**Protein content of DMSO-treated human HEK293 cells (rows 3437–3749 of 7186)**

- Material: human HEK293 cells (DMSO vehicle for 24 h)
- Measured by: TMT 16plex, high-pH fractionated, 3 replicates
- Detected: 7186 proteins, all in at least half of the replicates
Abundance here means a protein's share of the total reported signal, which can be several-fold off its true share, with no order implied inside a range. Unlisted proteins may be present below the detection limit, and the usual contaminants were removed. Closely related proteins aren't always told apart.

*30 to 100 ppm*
- AAMDC
- ABHD12
- ACOT1
- ACYP1
- AGO1
- AGRN
- AKT3
- ANKRD52
- ANO10
- APC
- ARF6
- ARGLU1
- ARHGEF11
- ARMC9
- ARMH3
- ARPC5L
- ARVCF
- ASAP1
- ASCC1
- ATP5IF1
- ATP6V0D1
- ATP7A
- ATPAF1
- BACC1
- BCAR1
- BCS1L
- BLOC1S3
- BNIP1
- BRCA1
- BRD7
- C2orf49
- CACTIN
- CAMLG
- CARS2
- CCDC9
- CD151
- CDC123
- CDC20
- CDC45
- CDK7
- CDK9
- CEP78
- CHAC2
- CHCHD4
- CHM
- CHN1
- CHP1
- CHTF18
- CKAP2L
- CLGN
- CLU
- COA6
- COMMD9
- COPS8
- CORO1A
- CTSB
- DCTN6
- DDRGK1
- DDX51
- DDX55
- DENND4A
- DHODH
- DIMT1
- DNAJB12
- DNPH1
- DPH1
- DPH2
- DR1
- DTD1
- DYNLL2
- DYNLRB1
- EARS2
- ECI1
- ECT2
- EFNB2
- EIF2AK4
- ELAVL2/ELAVL4
- EMC2
- EMC4
- EMC7
- EML2
- ENOSF1
- EPS8L2
- ERAL1
- ERAP2
- ERO1B
- ESPL1
- EXD2
- EXOSC5
- EXOSC6
- FADS2
- FAHD1
- FAHD2A/FAHD2B
- FAM169A
- FAM98A
- FDX1
- FHIP2A
- FIGNL1
- FKBP1A
- FKBP2
- FUNDC2
- GALNT3
- GATB
- GCC1
- GCLM
- GDAP2
- GINS3
- GINS4
- GMPPB
- GNG12
- GNG5
- GNPNAT1
- GOLPH3L
- GPSM1
- GPT2
- GPX4
- GRIP1
- GRN
- GSE1
- HARS2
- HDDC3
- HERC1
- HMGXB4
- HSDL1
- HSP90AB2P
- HSPA12A
- HSPA1L
- HSPB8
- IAH1
- IDH3G
- INPP5K
- INTS12
- INTS14
- IRF2BPL
- JAK1
- JAM3
- KAT2A
- KCTD12
- KIAA1143
- KIAA1671
- KIDINS220
- KIF7
- LATS1
- LCLAT1
- LLGL2
- LPGAT1
- LPIN1
- LRCH3
- LRRC8A
- LSM2
- LYPLAL1
- MAGED1
- MAGT1
- MAOA
- MAP2K6
- MAP2K7
- MAP3K2
- MAP3K4
- MARK3
- MCAT
- MCCC1
- MEAK7
- MED20
- MELK
- MGAT2
- MKLN1
- MLYCD
- MPC2
- MRM3
- MRPL16
- MRPL17
- MRPL2
- MRPL41
- MRPS17
- MRPS26
- MRPS31
- MRTFB
- MSMO1
- MTHFS
- MYCBP
- NADK2
- NCK1
- NCOA7
- NEDD8-MDP1
- NEURL4
- NFU1
- NGDN
- NHP2
- NOPCHAP1
- NPM3
- NPTN
- NSMCE4A
- NTMT1
- OSBPL1A
- OSBPL3
- OXSR1
- PCCB
- PCIF1
- PDIA5
- PDLIM3
- PDRG1
- PEF1
- PEX14
- PFDN1
- PIGK
- PMS2
- POLR1C
- PPHLN1
- PPP1R2/PPP1R2B
- PPP2R5A
- PRKAA2
- PRKAB1
- PRR12
- PSMB6
- PSPH
- PSTPIP2
- PTGR2
- PTGR3
- PTP4A2
- PYM1
- QRICH1
- RAB27A
- RAB5A
- RABGEF1
- RABGGTB
- RAF1
- RBM3
- RBM33
- RBM42
- RBM5
- RBMS1
- RDH13
- RFX1
- RIDA
- RIGI
- RMC1
- RNF167
- RNF25
- RPIA
- RRAGA/RRAGB
- RSBN1L
- SAP30BP
- SATB2
- SC5D
- SCAPER
- SCRN2
- SDAD1
- SEC11A
- SELENOF
- SGF29
- SH3GLB1
- SHKBP1
- SIPA1L3
- SLC12A4
- SLC12A7
- SLC39A14
- SLC4A7
- SMC6
- SNAP47
- SNCA
- SNRPG/SNRPGP15
- SNX30
- SP1
- SPAG1
- SPINT1
- SRC
- SRP19
- SSU72
- SUZ12
- SYF2
- TACO1
- TAF1/TAF1L
- TAF2
- TAF7
- TFB1M
- TGFB1
- TLE4
- TLN2
- TMED1
- TMEM11
- TMEM38B
- TMX2
- TNIK
- TOM1
- TOM1L2
- TP53I3
- TPMT
- TRAPPC10
- TRIM2
- TRIM24
- TRIP10
- TRMT5
- TSC1
- TTC21B
- TTC28
- TTF1
- TUT7
- TXN2
- UBL5
- UFSP2
- USP13
- VAMP3
- VWA8
- WARS2
- WASH3P/WASH2P/WASH6P/…
- WASL
- WDR77
- XIAP
- YJU2
- YOD1
- ZBTB10
- ZFAND5
- ZNF512B